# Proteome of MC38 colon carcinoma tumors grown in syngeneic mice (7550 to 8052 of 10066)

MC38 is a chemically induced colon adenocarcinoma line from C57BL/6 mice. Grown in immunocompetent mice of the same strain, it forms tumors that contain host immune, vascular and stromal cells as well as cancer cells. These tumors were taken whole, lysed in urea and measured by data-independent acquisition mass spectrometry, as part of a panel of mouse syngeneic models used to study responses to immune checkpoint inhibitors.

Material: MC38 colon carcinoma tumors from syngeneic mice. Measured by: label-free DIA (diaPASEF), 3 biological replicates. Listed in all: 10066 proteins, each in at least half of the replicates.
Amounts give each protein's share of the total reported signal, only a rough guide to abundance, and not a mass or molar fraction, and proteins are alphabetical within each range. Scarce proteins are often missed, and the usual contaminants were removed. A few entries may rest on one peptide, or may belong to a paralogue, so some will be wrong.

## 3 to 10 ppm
- Alpha-1B-glycoprotein (A1bg)
- Phospholipid-transporting ATPase ABCA3 (Abca3)
- ATP-dependent translocase ABCB1 (Abcb1a)
- 1-aminocyclopropane-1-carboxylate synthase-like protein 1 (Accs)
- Malonate--CoA ligase ACSF3, mitochondrial (Acsf3)
- Disintegrin and metalloproteinase domain-containing protein 8 (Adam8)
- Adhesion G protein-coupled receptor A3 (Adgra3)
- AFG1-like ATPase (Afg1l)
- Androgen-induced gene 1 protein (Aig1)
- AFG2-interacting ribosome maturation factor (Airim)
- A-kinase anchor protein 12 (Akap12)
- Nucleic acid dioxygenase ALKBH1 (Alkbh1)
- Alpha-ketoglutarate-dependent dioxygenase alkB homolog 7, mitochondrial (Alkbh7)
- ALS2 C-terminal-like protein (Als2cl)
- Ankyrin repeat domain-containing protein 13C (Ankrd13c)
- Ankyrin repeat domain-containing protein 49 (Ankrd49)
- Ankyrin repeat domain-containing protein 54 (Ankrd54)
- Aldehyde oxidase 1 (Aox1)
- AP-3 complex subunit beta-2 (Ap3b2)
- Apolipoprotein C-II (Apoc2)
- Apolipoprotein C-IV (Apoc4)
- Arf-GAP with Rho-GAP domain, ANK repeat and PH domain-containing protein 3 (Arap3)
- Rho GTPase-activating protein 24 (Arhgap24)
- Rho guanine nucleotide exchange factor 40 (Arhgef40)
- ADP-ribosylation factor-like protein 13B (Arl13b)
- Armadillo repeat-containing X-linked protein 1 (Armcx1)
- Arrestin domain-containing protein 1 (Arrdc1)
- Protein ARV1 (Arv1)
- Putative Polycomb group protein ASXL2 (Asxl2)
- Cyclic AMP-dependent transcription factor ATF-3 (Atf3)
- Autophagy-related protein 13 (Atg13)
- Autophagy-related protein 9B (Atg9b)
- Mitochondrial inner membrane protease ATP23 homolog (Atp23)
- V-type proton ATPase subunit d 2 (Atp6v0d2)
- Ataxin-1 (Atxn1)
- Ataxin-7-like protein 3 (Atxn7l3)
- UDP-GalNAc:beta-1,3-N-acetylgalactosaminyltransferase 2 (B3galnt2)
- Beta-1,3-galactosyltransferase 4 (B3galt4)
- N-acetyllactosaminide beta-1,3-N-acetylglucosaminyltransferase 2 (B3GNT2)
- B9 domain-containing protein 1 (B9d1)
- BRCA1-associated RING domain protein 1 (Bard1)
- BBSome complex member BBS7 (Bbs7)
- B-cell CLL/lymphoma 9-like protein (Bcl9l)
- B2 bradykinin receptor (Bdkrb2)
- Bifunctional apoptosis regulator (Bfar)
- BRD4-interacting chromatin-remodeling complex-associated protein (Bicra)
- Basic helix-loop-helix ARNT-like protein 1 (Bmal1)
- Zinc finger protein basonuclin-1 (Bnc1)
- BolA-like protein 3 (Bola3)
- Breast cancer metastasis-suppressor 1 homolog (Brms1)
- BTB/POZ domain-containing protein 9 (Btbd9)
- Butyrophilin-like protein 9 (Btnl9)
- Complement C1r subcomponent-like protein (C1rl)
- Carbonic anhydrase 5B, mitochondrial (Ca5b)
- VWFA and cache domain-containing protein 1 (Cachd1)
- Cell adhesion molecule 4 (Cadm4)
- Calcium homeostasis modulator protein 2 (Calhm2)
- Calcium/calmodulin-dependent protein kinase kinase 1 (Camkk1)
- Calmodulin-lysine N-methyltransferase (Camkmt)
- Calpain-5 (Capn5)
- Protein CASC3 (Casc3)
- Caskin-2 (Caskin2)
- Chromobox protein homolog 6 (Cbx6)
- Collagen and calcium-binding EGF domain-containing protein 1 (Ccbe1)
- C-C motif chemokine 9 (Ccl9)
- CCN family member 1 (Ccn1)
- CCN family member 4 (Ccn4)
- Cyclin-D1-binding protein 1 (Ccndbp1)
- G1/S-specific cyclin-E1 (Ccne1)
- Cyclin-Q (Ccnq)
- Cell surface glycoprotein CD200 receptor 1 (Cd200r1)
- B-cell receptor CD22 (Cd22)
- T-cell surface glycoprotein CD3 delta chain (Cd3d)
- T-cell surface glycoprotein CD5 (Cd5)
- CDC42 small effector protein 1 (Cdc42se1)
- Cell division control protein 6 homolog (Cdc6)
- Centromere protein I (Cenpi)
- Centromere protein N (Cenpn)
- Centromere protein O (Cenpo)
- Centromere protein U (Cenpu)
- Centrosomal protein of 290 kDa (Cep290)
- Centrosomal protein of 44 kDa (Cep44)
- Centrosomal protein of 76 kDa (Cep76)
- Centrosomal protein of 78 kDa (Cep78)
- Centrosomal protein of 97 kDa (Cep97)
- Inactive glycosyltransferase 25 family member 3 (Cercam)
- Putative glutathione-specific gamma-glutamylcyclotransferase 2 (Chac2)
- Coiled-coil-helix-coiled-coil-helix domain-containing protein 7 (Chchd7)
- Carbohydrate sulfotransferase 7 (Chst7)
- Chondroitin sulfate synthase 3 (Chsy3)
- Cytosolic iron-sulfur assembly component 2A (Ciao2a)
- Calcium and integrin-binding protein 1 (Cib1)
- Protein capicua homolog (Cic)
- Claudin-1 (Cldn1)
- Battenin (Cln3)
- Clusterin-associated protein 1 (Cluap1)
- Cardiomyopathy-associated protein 5 (Cmya5)
- Collagen alpha-1(II) chain (Col2a1)
- Coronin-2B (Coro2b)
- Cytochrome c oxidase copper chaperone (Cox17)
- Cytochrome c oxidase subunit 6A2, mitochondrial (Cox6a2)
- Carboxypeptidase B2 (Cpb2)
- Cytokine receptor-like factor 2 (Crlf2)
- C-reactive protein (Crp)
- Beta/gamma crystallin domain-containing protein 3 (Crybg3)
- Casein kinase I isoform gamma-1 (Csnk1g1)
- Catenin alpha-2 (Ctnna2)
- Copper homeostasis protein cutC homolog (Cutc)
- Cytoplasmic FMR1-interacting protein 2 (Cyfip2)
- Cytoglobin (Cygb)
- Leydig cell tumor 10 kDa protein homolog (D8Ertd738e)
- DDB1- and CUL4-associated factor 6 (Dcaf6)
- DCN1-like protein 2 (Dcun1d2)
- DNA damage-inducible transcript 4 protein (Ddit4)
- DENN domain-containing protein 1C (Dennd1c)
- Integral membrane protein DGCR2/IDD (Dgcr2)
- Diacylglycerol kinase theta (Dgkq)
- Disks large homolog 2 (Dlg2)
- Disks large homolog 5 (Dlg5)
- DmX-like protein 2 (Dmxl2)
- DNA replication ATP-dependent helicase/nuclease DNA2 (Dna2)
- DnaJ homolog subfamily C member 14 (Dnajc14)
- DnaJ homolog subfamily C member 22 (Dnajc22)
- Dynein axonemal light chain 1 (Dnal1)
- Dynamin-binding protein (Dnmbp)
- Dolichol kinase (Dolk)
- Protein downstream neighbor of Son (Donson)
- Dipeptidyl peptidase 4 (Dpp4)
- Probable C-mannosyltransferase DPY19L4 (Dpy19l4)
- Dual serine/threonine and tyrosine protein kinase (Dstyk)
- Cytoplasmic dynein 2 intermediate chain 2 (Dync2i2)
- Dynein light chain Tctex-type 1 (Dynlt1)
- E2F-associated phosphoprotein (Eapp)
- Eosinophil cationic protein 1 (Ear1)
- Endonuclease/exonuclease/phosphatase family domain-containing protein 1 (Eepd1)
- Eukaryotic translation initiation factor 2D (Eif2d)
- Endosome/lysosome-associated apoptosis and autophagy regulator family member 2 (Elapor2)
- ETS-related transcription factor Elf-2 (Elf2)
- Transcription elongation factor 1 homolog (Elof1)
- Echinoderm microtubule-associated protein-like 1 (Eml1)
- Ectonucleotide pyrophosphatase/phosphodiesterase family member 1 (Enpp1)
- Ectonucleoside triphosphate diphosphohydrolase 2 (Entpd2)
- Ectonucleoside triphosphate diphosphohydrolase 4 (Entpd4)
- Bifunctional epoxide hydrolase 2 (Ephx2)
- DNA excision repair protein ERCC-5 (Ercc5)
- ERBB receptor feedback inhibitor 1 (Errfi1)
- Splicing factor ESS-2 homolog (Ess2)
- Limbin (Evc2)
- Coagulation factor X (F10)
- Protein FAM118B (Fam118b)
- Constitutive coactivator of peroxisome proliferator-activated receptor gamma (Fam120b)
- Protein FAM168A (Fam168a)
- F-box/LRR-repeat protein 8 (Fbxl8)
- F-box only protein 21 (Fbxo21)
- F-box only protein 33 (Fbxo33)
- F-box only protein 42 (Fbxo42)
- F-BAR and double SH3 domains protein 2 (Fchsd2)
- Ficolin-1 (Fcn1)
- FIGNL1-interacting regulator of recombination and mitosis (Firrm)
- Protein FMC1 homolog (Fmc1)
- Folliculin-interacting protein 1 (Fnip1)
- Forkhead box protein P1 (Foxp1)
- Forkhead box protein P4 (Foxp4)
- FSD1-like protein (Fsd1l)
- Frizzled-1 (Fzd1)
- Polypeptide N-acetylgalactosaminyltransferase 3 (Galnt3)
- Glutamyl-tRNA(Gln) amidotransferase subunit C, mitochondrial (Gatc)
- Glycerophosphodiester phosphodiesterase domain-containing protein 5 (Gdpd5)
- Gem-associated protein 7 (Gemin7)
- Glucose-fructose oxidoreductase domain-containing protein 2 (Gfod2)
- GTPase IMAP family member 5 (Gimap5/Gimap3)
- Platelet glycoprotein V (Gp5)
- Integral membrane protein GPR137B (Gpr137b)
- G-protein coupled receptor 84 (Gpr84)
- G-protein-signaling modulator 2 (Gpsm2)
- Glutathione peroxidase 7 (Gpx7)
- GRB2-related adaptor protein 2 (Grap2)
- Glutamate receptor 4 (Gria4)
- Gamma-secretase-activating protein (Gsap)
- General transcription factor IIH subunit 1 (Gtf2h1)
- E3 ubiquitin-protein ligase HACE1 (Hace1)
- Histone deacetylase 8 (Hdac8)
- Homocysteine-responsive endoplasmic reticulum-resident ubiquitin-like domain member 1 protein (Herpud1)
- Protein-cysteine N-palmitoyltransferase HHAT (Hhat)
- Hypermethylated in cancer 1 protein (Hic1)
- Hypoxia-inducible lipid droplet-associated protein (Hilpda)
- Transcription factor HIVEP2 (Hivep2)
- Holliday junction recognition protein (Hjurp)
- Non-histone chromosomal protein HMG-17 (Hmgn2)
- BLOC-3 complex member HPS1 (Hps1)
- Histamine H1 receptor (Hrh1)
- Heat shock protein beta-1 (Hspb1)
- Protein-S-isoprenylcysteine O-methyltransferase (Icmt)
- Intraflagellar transport protein 172 homolog (Ift172)
- Insulin-like growth factor-binding protein 3 (Igfbp3)
- Insulin-like growth factor-binding protein 6 (Igfbp6)
- Ig lambda-2 chain C region (Iglc2)
- Interleukin-15 receptor subunit alpha (Il15ra)
- Interleukin-1 receptor antagonist protein (Il1rn)
- Interleukin-3 receptor subunit alpha (Il3ra)
- Interleukin-4 receptor subunit alpha (Il4r)
- Interleukin-6 receptor subunit alpha (Il6ra)
- Interleukin-6 receptor subunit beta (Il6st)
- IQ domain-containing protein E (Iqce)
- Interleukin-1 receptor-associated kinase 1 (Irak1)
- Immunoglobulin superfamily containing leucine-rich repeat protein (Islr)
- Integrin beta-7 (Itgb7)
- JmjC domain-containing protein 8 (Jmjd8)
- Transcription factor Jun (Jun)
- KAT8 regulatory NSL complex subunit 2 (Kansl2)
- KAT8 regulatory NSL complex subunit 3 (Kansl3)
- Katanin p60 ATPase-containing subunit A-like 1 (Katnal1)
- ATP-sensitive inward rectifier potassium channel 8 (Kcnj8)
- BTB/POZ domain-containing adapter for CUL3-mediated RhoA degradation protein 1 (Kctd13)
- BTB/POZ domain-containing protein KCTD9 (Kctd9)
- Lysine-specific demethylase 2B (Kdm2b)
- Lysine-specific demethylase 5B (Kdm5b)
- UPF0606 protein KIAA1549 (Kiaa1549)
- Kinesin-like protein KIF7 (Kif7)
- Krueppel-like factor 12 (Klf12)
- Krueppel-like factor 6 (Klf6)
- Kelch domain-containing protein 2 (Klhdc2)
- Kelch domain-containing protein 8A (Klhdc8a)
- Kelch-like protein 1 (Klhl1)
- Kelch-like protein 12 (Klhl12)
- Kelch-like protein 20 (Klhl20)
- Kelch-like protein 24 (Klhl24)
- Kelch-like protein 7 (Klhl7)
- Histone-lysine N-methyltransferase 2A (Kmt2a)
- Histone-lysine N-methyltransferase 2B (Kmt2b)
- N-lysine methyltransferase KMT5A (Kmt5a)
- Outer kinetochore KNL1 complex subunit KNL1 (Knl1)
- Lethal(3)malignant brain tumor-like protein 2 (L3mbtl2)
- Xylosyl- and glucuronyltransferase LARGE2 (Large2)
- Serine/threonine-protein kinase LATS1 (Lats1)
- LIM domain-binding protein 1 (Ldb1)
- Galectin-related protein (Lgalsl)
- LIM domain kinase 2 (Limk2)
- Protein lin-37 homolog (Lin37)
- Protein lin-54 homolog (Lin54)
- Serine/threonine-protein kinase LMTK2 (Lmtk2)
- Phosphatidate phosphatase LPIN1 (Lpin1)
- Low-density lipoprotein receptor-related protein 10 (Lrp10)
- Low-density lipoprotein receptor-related protein 8 (Lrp8)
- Leucine-rich repeat-containing protein 42 (Lrrc42)
- Leucine-rich repeat serine/threonine-protein kinase 2 (Lrrk2)
- U6 snRNA-associated Sm-like protein LSm1 (Lsm1)
- Leukocyte-specific transcript 1 protein (Lst1)
- Latent-transforming growth factor beta-binding protein 2 (Ltbp2)
- Leukotriene C4 synthase (Ltc4s)
- Lysosomal-trafficking regulator (Lyst)
- Leucine zipper putative tumor suppressor 2 (Lzts2)
- Mitogen-activated protein kinase kinase kinase 3 (Map3k3)
- Mitogen-activated protein kinase kinase kinase kinase 2 (Map4k2)
- Mitogen-activated protein kinase kinase kinase kinase 3 (Map4k3)
- N6-Methyl-AMP deaminase (Mapda)
- Mannan-binding lectin serine protease 2 (Masp2)
- Microtubule-associated serine/threonine-protein kinase 3 (Mast3)
- Nucleotidyltransferase MB21D2 (Mb21d2)
- Mannose-binding protein C (Mbl2)
- Metallo-beta-lactamase domain-containing protein 1 (Mblac1)
- Mast cell-expressed membrane protein 1 (Mcemp1)
- Myocyte-specific enhancer factor 2D (Mef2d)
- Methionine aminopeptidase 1D, mitochondrial (Metap1d)
- 12S rRNA N(4)-cytidine methyltransferase METTL15 (Mettl15)
- tRNA N(3)-cytidine methyltransferase METTL8, mitochondrial (Mettl8)
- Hippocampus abundant transcript-like protein 1 (Mfsd14b)
- Major facilitator superfamily domain-containing protein 3 (Mfsd3)
- Microphthalmia-associated transcription factor (Mitf)
- Protein AF-10 (Mllt10)
- 72 kDa type IV collagenase (Mmp2)
- Matrix metalloproteinase-25 (Mmp25)
- Max-binding protein MNT (Mnt)
- Multiple PDZ domain protein (Mpdz)
- DNA-3-methyladenine glycosylase (Mpg)
- MPN domain-containing protein (Mpnd)
- Ras-related protein M-Ras (Mras)
- Myocardin-related transcription factor A (Mrtfa)
- Myocardin-related transcription factor B (Mrtfb)
- Mitochondrial fission regulator 2 (Mtfr2)
- Mitochondrial translation release factor in rescue (Mtrfr)
- Methionine synthase reductase (Mtrr)
- Protein MTSS 1 (Mtss1)
- Mevalonate kinase (Mvk)
- Matrix remodeling-associated protein 8 (Mxra8)
- Unconventional myosin-Ia (Myo1a)
- Myogenesis-regulating glycosidase (Myorg)
- NEDD4-binding protein 1 (N4bp1)
- Nuclear prelamin A recognition factor (Narf)
- Nuclear receptor coactivator 3 (Ncoa3)
- Nuclear distribution protein nudE-like 1 (Ndel1)
- NEDD4 family-interacting protein 2 (Ndfip2)
- Neurofilament heavy polypeptide (Nefh)
- Sialidase-3 (Neu3)
- NFATC2-interacting protein (Nfatc2ip)
- Nuclear factor 1 A-type (Nfia)
- Nuclear factor interleukin-3-regulated protein (Nfil3)
- NHS-like protein 1 (Nhsl1)
- Magnesium transporter NIPA1 (Nipa1)
- Nicotinamide riboside kinase 1 (Nmrk1)
- Nuclear receptor subfamily 2 group C member 2 (Nr2c2)
- Oxidized purine nucleoside triphosphate hydrolase (Nudt1)
- Oxysterol-binding protein-related protein 6 (Osbpl6)
- Protein OSCP1 (Oscp1)
- Oncostatin-M-specific receptor subunit beta (Osmr)
- Protein odd-skipped-related 1 (Osr1)
- Ig kappa chain V-II region 7S34.1 (P01630)
- Ig heavy chain V region MOPC 47A (P01786)
- Ig lambda-1 chain C region (P01843)
- Ig heavy chain V region RF (P18524)
- P2R1A-PPP2R2A-interacting phosphatase regulator 1 (Pabir1)
- Phosphofurin acidic cluster sorting protein 2 (Pacs2)
- PAXIP1-associated glutamate-rich protein 1A (Pagr1a)
- Polyadenylate-binding protein-interacting protein 2B (Paip2b)
- Palmdelphin (Palmd)
- PAN2-PAN3 deadenylation complex subunit Pan3 (Pan3)
- Poly(A) polymerase gamma (Papolg)
- Progestin and adipoQ receptor family member 3 (Paqr3)
- Polycomb group RING finger protein 2 (Pcgf2)
- Proprotein convertase subtilisin/kexin type 9 (Pcsk9)
- Programmed cell death protein 7 (Pdcd7)
- 3',5'-cyclic-AMP phosphodiesterase 4A (Pde4a)
- Peroxisomal membrane protein 11C (Pex11g)
- Pleckstrin homology-like domain family A member 2 (Phlda2)
- Phytanoyl-CoA dioxygenase domain-containing protein 1 (Phyhd1)
- GPI alpha-1,4-mannosyltransferase I, catalytic subunit (Pigm)
- Serine/threonine-protein kinase N3 (Pkn3)
- Tissue-type plasminogen activator (Plat)
- Pleckstrin homology domain-containing family A member 3 (Plekha3)
- Pleckstrin homology domain-containing family A member 8 (Plekha8)
- Patatin-like phospholipase domain-containing protein 2 (Pnpla2)
- POC1 centriolar protein homolog A (Poc1a)
- DNA polymerase kappa (Polk)
- Protein O-mannose kinase (Pomk)
- POU domain, class 2, transcription factor 1 (Pou2f1)
- Protein phosphatase 1E (Ppm1e)
- Proline and serine-rich protein 1 (Proser1)
- Pre-mRNA-processing factor 40 homolog B (Prpf40b)
- Proline-rich protein 14 (Prr14)
- Paired mesoderm homeobox protein 2 (Prrx2)
- PH and SEC7 domain-containing protein 4 (Psd4)
- Platelet-activating factor receptor (Ptafr)
- Protein tyrosine phosphatase type IVA 1 (Ptp4a1)
- Tyrosine-protein phosphatase non-receptor type 13 (Ptpn13)
- Receptor-type tyrosine-protein phosphatase gamma (Ptprg)
- Receptor-type tyrosine-protein phosphatase kappa (Ptprk)
- UPF0688 protein C1orf174 homolog (Q80WR5)
- UPF0461 protein C5orf24 homolog (Q80X32)
- Uncharacterized protein KIAA1755 homolog (Q8BWG4)
- Protein C1orf43 homolog (Q8R092)
- UPF0729 protein C18orf32 homolog (Q91WE4)
- Glutaminyl-peptide cyclotransferase (Qpct)
- Rab-3A-interacting protein (Rab3ip)
- DNA repair protein RAD51 homolog 2 (Rad51b)
- DNA repair and recombination protein RAD54-like (Rad54l)
- Cell cycle checkpoint control protein RAD9A (Rad9a)
- Rap1 GTPase-activating protein 1 (Rap1gap)
- RAS guanyl-releasing protein 2 (Rasgrp2)
- Retinoblastoma-associated protein (Rb1)
- Ribokinase (Rbks)
- Repulsive guidance molecule B (Rgmb)
- Regulator of G-protein signaling 3 (Rgs3)
- Rhomboid domain-containing protein 3 (Rhbdd3)
- Rho-related GTP-binding protein RhoF (Rhof)
- Rho family-interacting cell polarization regulator 2 (Ripor2)
- 2-5A-dependent ribonuclease (Rnasel)
- E3 ubiquitin-protein ligase RNF130 (Rnf130)
- Protein rogdi homolog (Rogdi)
- RPA-interacting protein (Rpain)
- Ras-responsive element-binding protein 1 (Rreb1)
- Replication termination factor 2 (Rtf2)
- RUN and FYVE domain-containing protein 4 (Rufy4)
- Runt-related transcription factor 3 (Runx3)
- AP-4 complex accessory subunit RUSC2 (Rusc2)
- Serum amyloid A-4 protein (Saa4)
- Scinderin (Scin)
- Syndecan-4 (Sdc4)
- Succinate dehydrogenase assembly factor 1, mitochondrial (Sdhaf1)
- Succinate dehydrogenase assembly factor 2, mitochondrial (Sdhaf2)
- Selenocysteine insertion sequence-binding protein 2-like (Secisbp2l)
- Semaphorin-7A (Sema7a)
- Sentrin-specific protease 5 (Senp5)
- Septin-4 (Septin4)
- Protein Z-dependent protease inhibitor (Serpina10)
- Glia-derived nexin (Serpine2)
- Scm-like with four MBT domains protein 2 (Sfmbt2)
- Delta-sarcoglycan (Sgcd)
- Small glutamine-rich tetratricopeptide repeat-containing protein beta (Sgtb)
- SH2B adapter protein 2 (Sh2b2)
- SH3 domain-binding protein 5 (Sh3bp5)
- SH3 and PX domain-containing protein 2A (Sh3pxd2a)
- E3 ubiquitin-protein ligase SH3RF3 (Sh3rf3)
- Protein shisa-like-2B (Shisal2b)
- E3 ubiquitin-protein ligase SIAH1A (Siah1a)
- Signal-induced proliferation-associated 1-like protein 1 (Sipa1l1)
- SKA complex subunit 3 (Ska3)
- S-phase kinase-associated protein 2 (Skp2)
- Urea transporter 1 (Slc14a1)
- Solute carrier family 25 member 34 (Slc25a34)
- Mitoferrin-1 (Slc25a37)
- Mitochondrial coenzyme A transporter SLC25A42 (Slc25a42)
- Solute carrier family 35 member F5 (Slc35f5)
- Neutral amino acid uniporter 4 (Slc36a4)
- Neutral amino acid transporter 9 (Slc38a9)
- Zinc transporter ZIP3 (Slc39a3)
- Large neutral amino acids transporter small subunit 3 (Slc43a1)
- Sodium-driven chloride bicarbonate exchanger (Slc4a10)
- Solute carrier family 52, riboflavin transporter, member 2 (Slc52a2)
- High affinity choline transporter 1 (Slc5a7)
- Cystine/glutamate transporter (Slc7a11)
- Cationic amino acid transporter 2 (Slc7a2)
- Large neutral amino acids transporter small subunit 2 (Slc7a8)
- Sodium/calcium exchanger 1 (Slc8a1)
- Sodium/hydrogen exchanger 1 (Slc9a1)
- Sodium/hydrogen exchanger 8 (Slc9a8)
- Mothers against decapentaplegic homolog 3 (Smad3)
- Cyclic GMP-AMP phosphodiesterase SMPDL3A (Smpdl3a)
- Smoothelin (Smtn)
- Alpha-1-syntrophin (Snta1)
- Sortilin-related receptor (Sorl1)
- Son of sevenless homolog 2 (Sos2)
- Transcription factor Sp4 (Sp4)
- SPARC-like protein 1 (Sparcl1)
- Kinetochore protein Spc25 (Spc25)
- Sphingosine kinase 1 (Sphk1)
- Protein spire homolog 1 (Spire1)
- Spondin-1 (Spon1)
- Protein sprouty homolog 4 (Spry4)
- Sterol regulatory element-binding protein 2 (Srebf2)
- Protein phosphatase Slingshot homolog 1 (Ssh1)
- Suppressor of tumorigenicity 7 protein (St7)
- Signal-transducing adaptor protein 1 (Stap1)
- ATPase SWSAP1 (Swsap1)
- Rho GTPase-activating protein SYDE1 (Syde1)
- Synaptojanin-2 (Synj2)
- Transcriptional adapter 1 (Tada1)
- Transcription initiation factor TFIID subunit 3 (Taf3)
- TBC1 domain family member 2A (Tbc1d2)
- TBC1 domain family member 2B (Tbc1d2b)
- TBC1 domain family member 31 (Tbc1d31)
- Protein broad-minded (Tbc1d32)
- F-box-like/WD repeat-containing protein TBL1XR1 (Tbl1xr1)
- T-box transcription factor TBX4 (Tbx4)
- Tudor domain-containing protein 5 (Tdrd5)
- Telomerase protein component 1 (Tep1)
- Telomeric repeat-binding factor 1 (Terf1)
- Testis-expressed protein 19.1 (Tex19.1)
- Transcription factor AP-2-alpha (Tfap2a)
- Alpha-globin transcription factor CP2 (Tfcp2)
- Transducin-like enhancer protein 4 (Tle4)
- Toll-like receptor 1 (Tlr1)
- Toll-like receptor 12 (Tlr12)
- Transmembrane and coiled-coil domains protein 1 (Tmcc1)
- Transmembrane protein 107 (Tmem107)
- Transmembrane protein 120B (Tmem120b)
- Endosomal/lysosomal proton channel TMEM175 (Tmem175)
- Transmembrane protein 231 (Tmem231)
- Tumor necrosis factor receptor superfamily member 1A (Tnfrsf1a)
- Tumor necrosis factor receptor superfamily member 23 (Tnfrsf23)
- Poly [ADP-ribose] polymerase tankyrase-1 (Tnks)
- Tubulin polyglutamylase complex subunit 1 (Tpgs1)
- Thiamine pyrophosphokinase 1 (Tpk1)
- TRAF3-interacting protein 1 (Traf3ip1)
- Trafficking kinesin-binding protein 1 (Trak1)
- Tripartite motif-containing protein 30A (Trim30a)
- E3 ubiquitin-protein ligase TRIM31 (Trim31)
- E3 ubiquitin-protein ligase TRIM34A (Trim34a)
- tRNA (uracil-5-)-methyltransferase homolog B (Trmt2b)
- Short transient receptor potential channel 4-associated protein (Trpc4ap)
- Tetraspanin-4 (Tspan4)
- Tetratricopeptide repeat protein 14 (Ttc14)
- Tetratricopeptide repeat protein 38 (Ttc38)
- Transcription termination factor 1 (Ttf1)
- TELO2-interacting protein 2 (Tti2)
- Protein tweety homolog 2 (Ttyh2)
- Protein tweety homolog 3 (Ttyh3)
- Ubiquitin-protein ligase E3B (Ube3b)
- Serine/threonine-protein kinase ULK3 (Ulk3)
- Ubiquitin carboxyl-terminal hydrolase 12 (Usp12)
- Ubl carboxyl-terminal hydrolase 18 (Usp18)
- Ubiquitin carboxyl-terminal hydrolase 20 (Usp20)
- Ubiquitin carboxyl-terminal hydrolase 22 (Usp22)
- Vesicle-associated membrane protein 5 (Vamp5)
- Vimentin-type intermediate filament-associated coiled-coil protein (Vmac)
- WD repeat-containing protein 19 (Wdr19)
- GATOR2 complex protein WDR24 (Wdr24)
- Telomerase Cajal body protein 1 (Wrap53)
- Bifunctional 3'-5' exonuclease/ATP-dependent helicase WRN (Wrn)
- XK-related protein 6 (Xkr6)
- X-linked lymphocyte-regulated protein PM1 (Xlr)
- Xaa-Pro aminopeptidase 2 (Xpnpep2)
- Solute carrier family 53 member 1 (Xpr1)
- Transcriptional coactivator YAP1 (Yap1)
- Zinc finger and BTB domain-containing protein 45 (Zbtb45)
- Zinc finger CCCH-type antiviral protein 1-like (Zc3hav1l)
- Zinc finger CCHC domain-containing protein 17 (Zcchc17)
- AN1-type zinc finger protein 2B (Zfand2b)
- Zinc finger MYM-type protein 3 (Zmym3)
- Zinc finger protein 143 (Znf143)
- Zinc finger protein 260 (Znf260)
- Zinc finger protein 428 (Znf428)
- E3 SUMO-protein ligase ZNF451 (Znf451)
- E3 ubiquitin-protein ligase ZNRF2 (Znrf2)